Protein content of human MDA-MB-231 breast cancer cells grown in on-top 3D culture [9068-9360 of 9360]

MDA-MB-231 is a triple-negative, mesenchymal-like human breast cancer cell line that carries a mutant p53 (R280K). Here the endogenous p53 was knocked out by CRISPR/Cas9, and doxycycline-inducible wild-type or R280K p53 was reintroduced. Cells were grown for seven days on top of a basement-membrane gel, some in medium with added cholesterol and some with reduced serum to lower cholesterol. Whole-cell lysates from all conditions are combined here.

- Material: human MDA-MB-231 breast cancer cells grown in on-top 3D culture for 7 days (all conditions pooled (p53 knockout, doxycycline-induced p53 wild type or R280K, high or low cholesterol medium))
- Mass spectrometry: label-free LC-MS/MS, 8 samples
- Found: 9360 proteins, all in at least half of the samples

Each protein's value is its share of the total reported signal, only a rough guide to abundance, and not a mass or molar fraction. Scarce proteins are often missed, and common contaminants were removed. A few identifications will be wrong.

NGFR (Tumor necrosis factor receptor superfamily member 16): 0.19 ppm; ZNF304 (Zinc finger protein 304): 0.19 ppm; GLB1L (Beta-galactosidase-1-like protein): 0.19 ppm; ZFP14 (Zinc finger protein 14 homolog): 0.19 ppm; SYNGR1 (Synaptogyrin-1): 0.18 ppm; ABCA3 (Phospholipid-transporting ATPase ABCA3): 0.18 ppm; RAD54L (DNA repair and recombination protein RAD54-like): 0.18 ppm; NPHP4 (Nephrocystin-4): 0.18 ppm; BCAS4 (Breast carcinoma-amplified sequence 4): 0.18 ppm; MFSD14A (Hippocampus abundant transcript 1 protein): 0.18 ppm.
DGKE (Diacylglycerol kinase epsilon): 0.18 ppm; WDR53 (WD repeat-containing protein 53): 0.18 ppm; TNFRSF18 (Tumor necrosis factor receptor superfamily member 18): 0.18 ppm; MAT1A (S-adenosylmethionine synthase isoform type-1): 0.18 ppm; TRIM34 (E3 ubiquitin-protein ligase TRIM34): 0.18 ppm; TROAP (Tastin): 0.17 ppm; SMUG1 (Single-strand selective monofunctional uracil DNA glycosylase): 0.17 ppm; CST1 (Cystatin-SN): 0.17 ppm; DENND2A (DENN domain-containing protein 2A): 0.17 ppm; PRSS8 (Prostasin): 0.17 ppm.
SYTL2 (Synaptotagmin-like protein 2): 0.17 ppm; ZNF471 (Zinc finger protein 471): 0.17 ppm; GGACT (Gamma-glutamylaminecyclotransferase): 0.17 ppm; ATP2C2 (Calcium-transporting ATPase type 2C member 2): 0.17 ppm; METTL22 (Methyltransferase-like protein 22): 0.17 ppm; FGF2 (Fibroblast growth factor 2): 0.17 ppm; ZNF841 (Zinc finger protein 841): 0.17 ppm; ZNF616 (Zinc finger protein 616): 0.17 ppm; SERPINA5 (Plasma serine protease inhibitor): 0.17 ppm; HNF1B (Hepatocyte nuclear factor 1-beta): 0.17 ppm.
LIN7A (Protein lin-7 homolog A): 0.17 ppm; MPZL2 (Myelin protein zero-like protein 2): 0.17 ppm; GJC1 (Gap junction gamma-1 protein): 0.17 ppm; CHRD (Chordin): 0.16 ppm; HYAL2 (Hyaluronidase-2): 0.16 ppm; ZNF444 (Zinc finger protein 444): 0.16 ppm; VCPKMT (Protein N-lysine methyltransferase METTL21D): 0.16 ppm; NEK2 (Serine/threonine-protein kinase Nek2): 0.16 ppm; BCDIN3D (RNA 5'-monophosphate methyltransferase): 0.16 ppm; ZNF614 (Zinc finger protein 614): 0.16 ppm.
EMB (Embigin): 0.16 ppm; CDC6 (Cell division control protein 6 homolog): 0.16 ppm; JDP2 (Jun dimerization protein 2): 0.16 ppm; NRG1 (Pro-neuregulin-1, membrane-bound isoform): 0.16 ppm; GALNT13 (Polypeptide N-acetylgalactosaminyltransferase 13): 0.16 ppm; PBLD (Phenazine biosynthesis-like domain-containing protein): 0.16 ppm; GLB1L2 (Beta-galactosidase-1-like protein 2): 0.16 ppm; TAF4B (Transcription initiation factor TFIID subunit 4B): 0.15 ppm; ACOT11 (Acyl-coenzyme A thioesterase 11): 0.15 ppm; RCBTB2 (RCC1 and BTB domain-containing protein 2): 0.15 ppm.
ZNF335 (Zinc finger protein 335): 0.15 ppm; N4BP3 (NEDD4-binding protein 3): 0.15 ppm; ZSCAN22 (Zinc finger and SCAN domain-containing protein 22): 0.15 ppm; CPNE9 (Copine-9): 0.15 ppm; TOMM7 (Mitochondrial import receptor subunit TOM7 homolog): 0.15 ppm; CACNB4 (Voltage-dependent L-type calcium channel subunit beta-4): 0.15 ppm; HHIP (Hedgehog-interacting protein): 0.15 ppm; HINFP (Histone H4 transcription factor): 0.15 ppm; TUBA8 (Tubulin alpha-8 chain): 0.15 ppm; AGR2 (Anterior gradient protein 2 homolog): 0.15 ppm.
ZNF2 (Zinc finger protein 2): 0.15 ppm; KIAA1958 (Uncharacterized protein KIAA1958): 0.14 ppm; PTGS1 (Prostaglandin G/H synthase 1): 0.14 ppm; VGF (Neurosecretory protein VGF): 0.14 ppm; KLF12 (Krueppel-like factor 12): 0.14 ppm; ACADL (Long-chain specific acyl-CoA dehydrogenase, mitochondrial): 0.14 ppm; ZNF112 (Zinc finger protein 112): 0.14 ppm; NPNT (Nephronectin): 0.14 ppm; IRF5 (Interferon regulatory factor 5): 0.14 ppm; ARHGAP8 (Rho GTPase-activating protein 8): 0.14 ppm.
ZXDC (Zinc finger protein ZXDC): 0.14 ppm; USP18 (Ubl carboxyl-terminal hydrolase 18): 0.14 ppm; ZNF430 (Zinc finger protein 430): 0.14 ppm; SALL4 (Sal-like protein 4): 0.14 ppm; ZNF483 (Zinc finger protein 483): 0.14 ppm; PPM1J (Protein phosphatase 1J): 0.14 ppm; GALNT14 (Polypeptide N-acetylgalactosaminyltransferase 14): 0.14 ppm; FAM83F (Protein FAM83F): 0.13 ppm; C16orf87 (UPF0547 protein C16orf87): 0.13 ppm; DOP1A (Protein DOP1A): 0.13 ppm.
KMT5A (N-lysine methyltransferase KMT5A): 0.13 ppm; RWDD2A (RWD domain-containing protein 2A): 0.13 ppm; NPM2 (Nucleoplasmin-2): 0.13 ppm; ZNF12 (Zinc finger protein 12): 0.13 ppm; TENT4A (Terminal nucleotidyltransferase 4A): 0.13 ppm; LRG1 (Leucine-rich alpha-2-glycoprotein): 0.13 ppm; DCUN1D2 (DCN1-like protein 2): 0.13 ppm; SLC6A17 (Sodium-dependent neutral amino acid transporter SLC6A17): 0.13 ppm; SOD3 (Extracellular superoxide dismutase [Cu-Zn]): 0.13 ppm; TSPYL5 (Testis-specific Y-encoded-like protein 5): 0.13 ppm.
ZNF671 (Zinc finger protein 671): 0.13 ppm; BRSK1 (Serine/threonine-protein kinase BRSK1): 0.13 ppm; MYO1G (Unconventional myosin-Ig): 0.13 ppm; EVA1C (Protein eva-1 homolog C): 0.13 ppm; STC1 (Stanniocalcin-1): 0.13 ppm; ZNF135 (Zinc finger protein 135): 0.13 ppm; CLDN7 (Claudin-7): 0.13 ppm; ZNF670 (Zinc finger protein 670): 0.13 ppm; DGCR6 (Protein DGCR6): 0.13 ppm; ATP10B (Phospholipid-transporting ATPase VB): 0.13 ppm.
PITPNM2 (Membrane-associated phosphatidylinositol transfer protein 2): 0.13 ppm; DMTF1 (Cyclin-D-binding Myb-like transcription factor 1): 0.12 ppm; ZNF513 (Zinc finger protein 513): 0.12 ppm; CLDN4 (Claudin-4): 0.12 ppm; KLF6 (Krueppel-like factor 6): 0.12 ppm; PRR36 (Proline-rich protein 36): 0.12 ppm; IKZF5 (Zinc finger protein Pegasus): 0.12 ppm; RFLNB (Refilin-B): 0.12 ppm; NPW (Neuropeptide W): 0.12 ppm; SYDE2 (Rho GTPase-activating protein SYDE2): 0.12 ppm.
SARG (Specifically androgen-regulated gene protein): 0.12 ppm; HSD17B13 (17-beta-hydroxysteroid dehydrogenase 13): 0.11 ppm; ASPHD2 (Aspartate beta-hydroxylase domain-containing protein 2): 0.11 ppm; ZNF805 (Zinc finger protein 805): 0.11 ppm; MGMT (Methylated-DNA--protein-cysteine methyltransferase): 0.11 ppm; MYBL1 (Myb-related protein A): 0.11 ppm; LIN7B (Protein lin-7 homolog B): 0.11 ppm; PDE3B (cGMP-inhibited 3',5'-cyclic phosphodiesterase 3B): 0.11 ppm; GDPD5 (Glycerophosphodiester phosphodiesterase domain-containing protein 5): 0.11 ppm; SSBP4 (Single-stranded DNA-binding protein 4): 0.11 ppm.
CBARP (Voltage-dependent calcium channel beta subunit-associated regulatory protein): 0.11 ppm; A4GALT (Lactosylceramide 4-alpha-galactosyltransferase): 0.11 ppm; ZNF708 (Zinc finger protein 708): 0.11 ppm; PRODH (Proline dehydrogenase 1, mitochondrial): 0.11 ppm; SLC4A11 (Solute carrier family 4 member 11): 0.11 ppm; SLCO4A1 (Solute carrier organic anion transporter family member 4A1): 0.11 ppm; CYP4F2 (Cytochrome P450 4F2): 0.11 ppm; TMEM200A (Transmembrane protein 200A): 0.11 ppm; TBC1D30 (TBC1 domain family member 30): 0.11 ppm; ZNF33A (Zinc finger protein 33A): 0.11 ppm.
ZNF33B (Zinc finger protein 33B): 0.11 ppm; ZNF584 (Zinc finger protein 584): 0.11 ppm; SPANXB1 (Sperm protein associated with the nucleus on the X chromosome B1): 0.11 ppm; E4F1 (Transcription factor E4F1): 0.1 ppm; CACNB3 (Voltage-dependent L-type calcium channel subunit beta-3): 0.1 ppm; OLFM2 (Noelin-2): 0.1 ppm; ZNF90 (Zinc finger protein 90): 0.1 ppm; E2F7 (Transcription factor E2F7): 0.1 ppm; RAB36 (Ras-related protein Rab-36): 0.1 ppm; FAM135A (Protein FAM135A): 0.1 ppm.
RWDD3 (RWD domain-containing protein 3): 0.1 ppm; ZNF345 (Zinc finger protein 345): 0.1 ppm; HSP90AA5P (Putative heat shock protein HSP 90-alpha A5): 0.1 ppm; LY6K (Lymphocyte antigen 6K): 0.099 ppm; ENC1 (Ectoderm-neural cortex protein 1): 0.098 ppm; JAG2 (Protein jagged-2): 0.096 ppm; B3GNT3 (N-acetyllactosaminide beta-1,3-N-acetylglucosaminyltransferase 3): 0.095 ppm; DUSP14 (Dual specificity protein phosphatase 14): 0.095 ppm; ZNF479 (Zinc finger protein 479): 0.094 ppm; SLCO3A1 (Solute carrier organic anion transporter family member 3A1): 0.094 ppm.
CDK15 (Cyclin-dependent kinase 15): 0.093 ppm; RIPOR2 (Rho family-interacting cell polarization regulator 2): 0.093 ppm; GRHL1 (Grainyhead-like protein 1 homolog): 0.093 ppm; ANKRD22 (Ankyrin repeat domain-containing protein 22): 0.092 ppm; ZNF391 (Zinc finger protein 391): 0.092 ppm; PTPRT (Receptor-type tyrosine-protein phosphatase T): 0.092 ppm; MYZAP (Myocardial zonula adherens protein): 0.091 ppm; TSPAN33 (Tetraspanin-33): 0.091 ppm; NAIF1 (Nuclear apoptosis-inducing factor 1): 0.091 ppm; ADAMTS7 (A disintegrin and metalloproteinase with thrombospondin motifs 7): 0.09 ppm.
TMEM256 (Transmembrane protein 256): 0.09 ppm; PRAME (Melanoma antigen preferentially expressed in tumors): 0.089 ppm; CD22 (B-cell receptor CD22): 0.088 ppm; PPP1R14C (Protein phosphatase 1 regulatory subunit 14C): 0.085 ppm; TMEM260 (Protein O-mannosyl-transferase TMEM260): 0.085 ppm; FAM83A (Protein FAM83A): 0.084 ppm; CNTN1 (Contactin-1): 0.084 ppm; COBL (Protein cordon-bleu): 0.083 ppm; MZF1 (Myeloid zinc finger 1): 0.083 ppm; TARBP1 (tRNA (guanosine(18)-2'-O)-methyltransferase TARBP1): 0.083 ppm.
KCNK1 (Potassium channel subfamily K member 1): 0.082 ppm; HSD11B2 (11-beta-hydroxysteroid dehydrogenase type 2): 0.08 ppm; PPIAL4C (Peptidyl-prolyl cis-trans isomerase A-like 4C): 0.078 ppm; ZNF205 (Transcriptional repressor RHIT): 0.077 ppm; PELI2 (E3 ubiquitin-protein ligase pellino homolog 2): 0.077 ppm; ZNF436 (Zinc finger protein 436): 0.076 ppm; UBXN2B (UBX domain-containing protein 2B): 0.076 ppm; TRIB1 (Tribbles homolog 1): 0.075 ppm; PGAP4 (GPI-N-acetylgalactosamine transferase PGAP4): 0.075 ppm; ZNF689 (Zinc finger protein 689): 0.074 ppm.
KDM4D (Lysine-specific demethylase 4D): 0.074 ppm; AMOT (Angiomotin): 0.073 ppm; ZNF79 (Zinc finger protein 79): 0.073 ppm; MYBL2 (Myb-related protein B): 0.072 ppm; PRSS12 (Neurotrypsin): 0.072 ppm; RANGRF (Ran guanine nucleotide release factor): 0.07 ppm; SYK (Tyrosine-protein kinase SYK): 0.069 ppm; ODC1 (Ornithine decarboxylase): 0.069 ppm; ZNF546 (Zinc finger protein 546): 0.069 ppm; RUNX3 (Runt-related transcription factor 3): 0.068 ppm.
DMPK (Myotonin-protein kinase): 0.067 ppm; CASKIN1 (Caskin-1): 0.067 ppm; STX11 (Syntaxin-11): 0.067 ppm; EEF1AKMT1 (EEF1A lysine methyltransferase 1): 0.066 ppm; ZNF888 (Zinc finger protein 888): 0.066 ppm; RNF145 (RING finger protein 145): 0.066 ppm; TGFA (Protransforming growth factor alpha): 0.065 ppm; ZNF503 (Zinc finger protein 503): 0.065 ppm; LINS1 (Protein Lines homolog 1): 0.063 ppm; USP27X (Ubiquitin carboxyl-terminal hydrolase 27): 0.062 ppm.
RAB3C (Ras-related protein Rab-3C): 0.061 ppm; ZNF502 (Zinc finger protein 502): 0.061 ppm; ZNF561 (Zinc finger protein 561): 0.061 ppm; FZD3 (Frizzled-3): 0.061 ppm; ADGRG2 (Adhesion G-protein coupled receptor G2): 0.06 ppm; ZIC2 (Zinc finger protein ZIC 2): 0.06 ppm; KLHL25 (Kelch-like protein 25): 0.06 ppm; KCTD15 (BTB/POZ domain-containing protein KCTD15): 0.06 ppm; MYT1 (Myelin transcription factor 1): 0.06 ppm; TIPARP (Protein mono-ADP-ribosyltransferase TIPARP): 0.06 ppm.
ZNF852 (Zinc finger protein 852): 0.059 ppm; SLC29A3 (Equilibrative nucleoside transporter 3): 0.058 ppm; REEP1 (Receptor expression-enhancing protein 1): 0.058 ppm; FBN3 (Fibrillin-3): 0.058 ppm; ATP6V1C2 (V-type proton ATPase subunit C 2): 0.058 ppm; HOXA10 (Homeobox protein Hox-A10): 0.058 ppm; ZNF549 (Zinc finger protein 549): 0.057 ppm; FLRT2 (Leucine-rich repeat transmembrane protein FLRT2): 0.057 ppm; PRDM16 (Histone-lysine N-methyltransferase PRDM16): 0.056 ppm; IL1A (Interleukin-1 alpha): 0.056 ppm.
CA9 (Carbonic anhydrase 9): 0.054 ppm; RARA (Retinoic acid receptor alpha): 0.054 ppm; ZNF596 (Zinc finger protein 596): 0.053 ppm; ZC3H12A (Endoribonuclease ZC3H12A): 0.053 ppm; PRR5 (Proline-rich protein 5): 0.053 ppm; ZNF501 (Zinc finger protein 501): 0.052 ppm; SLC41A2 (Solute carrier family 41 member 2): 0.052 ppm; MAPK11 (Mitogen-activated protein kinase 11): 0.052 ppm; KCTD17 (BTB/POZ domain-containing protein KCTD17): 0.051 ppm; ZNF664 (Zinc finger protein 664): 0.051 ppm.
ZNF560 (Zinc finger protein 560): 0.051 ppm; ZNF28 (Zinc finger protein 28): 0.051 ppm; ZNF133 (Zinc finger protein 133): 0.051 ppm; GEM (GTP-binding protein GEM): 0.05 ppm; ZNF567 (Zinc finger protein 567): 0.049 ppm; KLF10 (Krueppel-like factor 10): 0.047 ppm; CCDC107 (Coiled-coil domain-containing protein 107): 0.047 ppm; MROH6 (Maestro heat-like repeat-containing protein family member 6): 0.047 ppm; ZNF530 (Zinc finger protein 530): 0.046 ppm; BCL7A (B-cell CLL/lymphoma 7 protein family member A): 0.046 ppm.
SH3BP5 (SH3 domain-binding protein 5): 0.045 ppm; FAM110C (Protein FAM110C): 0.045 ppm; ARHGAP44 (Rho GTPase-activating protein 44): 0.044 ppm; PARD6G (Partitioning defective 6 homolog gamma): 0.043 ppm; LBP (Lipopolysaccharide-binding protein): 0.042 ppm; ZNF883 (Zinc finger protein 883): 0.041 ppm; ZNF337 (Zinc finger protein 337): 0.041 ppm; SLC30A3 (Probable proton-coupled zinc antiporter SLC30A3): 0.041 ppm; MKRN3 (E3 ubiquitin-protein ligase makorin-3): 0.041 ppm; ST6GAL1 (Beta-galactoside alpha-2,6-sialyltransferase 1): 0.04 ppm.
ZNF780A (Zinc finger protein 780A): 0.04 ppm; HOXB9 (Homeobox protein Hox-B9): 0.04 ppm; HES1 (Transcription factor HES-1): 0.039 ppm; KIAA0040 (Uncharacterized protein KIAA0040): 0.039 ppm; PLCB4 (1-phosphatidylinositol 4,5-bisphosphate phosphodiesterase beta-4): 0.039 ppm; NAV3 (Neuron navigator 3): 0.038 ppm; KCTD13 (BTB/POZ domain-containing adapter for CUL3-mediated RhoA degradation protein 1): 0.037 ppm; PHOSPHO1 (Phosphoethanolamine/phosphocholine phosphatase): 0.037 ppm; ZNF564 (Zinc finger protein 564): 0.035 ppm; CRB3 (Protein crumbs homolog 3): 0.033 ppm.
SLC2A4RG (SLC2A4 regulator): 0.033 ppm; ATP7B (Copper-transporting ATPase 2): 0.031 ppm; SESN3 (Sestrin-3): 0.03 ppm; CDK3 (Cyclin-dependent kinase 3): 0.028 ppm; ADAMTS14 (A disintegrin and metalloproteinase with thrombospondin motifs 14): 0.027 ppm; CPLX1 (Complexin-1): 0.026 ppm; KMT5B (Histone-lysine N-methyltransferase KMT5B): 0.025 ppm; NUDT7 (Peroxisomal coenzyme A diphosphatase NUDT7): 0.025 ppm; ZNF34 (Zinc finger protein 34): 0.025 ppm; NUDT22 (Uridine diphosphate glucose pyrophosphatase NUDT22): 0.023 ppm.
HSF2 (Heat shock factor protein 2): 0.023 ppm; SNAP91 (Clathrin coat assembly protein AP180): 0.022 ppm; ZNF558 (Zinc finger protein 558): 0.021 ppm; SLC29A4 (Equilibrative nucleoside transporter 4): 0.021 ppm; ZNF684 (Zinc finger protein 684): 0.02 ppm; SYN2 (Synapsin-2): 0.02 ppm; ZNF229 (Zinc finger protein 229): 0.018 ppm; SYNE4 (Nesprin-4): 0.018 ppm; WNK2 (Serine/threonine-protein kinase WNK2): 0.017 ppm; IPPK (Inositol-pentakisphosphate 2-kinase): 0.017 ppm.
CXCR4 (C-X-C chemokine receptor type 4): 0.017 ppm; ZNF70 (Zinc finger protein 70): 0.015 ppm; ZNF275 (Zinc finger protein 275): 0.015 ppm; ZNF548 (Zinc finger protein 548): 0.013 ppm; CGREF1 (Cell growth regulator with EF hand domain protein 1): 0.013 ppm; COL9A3 (Collagen alpha-3(IX) chain): 0.011 ppm; ZNF350 (Zinc finger protein 350): 0.0079 ppm; NLGN1 (Neuroligin-1): 0.0072 ppm; SNCA (Alpha-synuclein): 0.0041 ppm; MARVELD3 (MARVEL domain-containing protein 3): 0.004 ppm.
NPTXR (Neuronal pentraxin receptor): 0.0038 ppm; ARHGAP11B (Inactive Rho GTPase-activating protein 11B): 0.0034 ppm; RINL (Ras and Rab interactor-like protein): 0.003 ppm.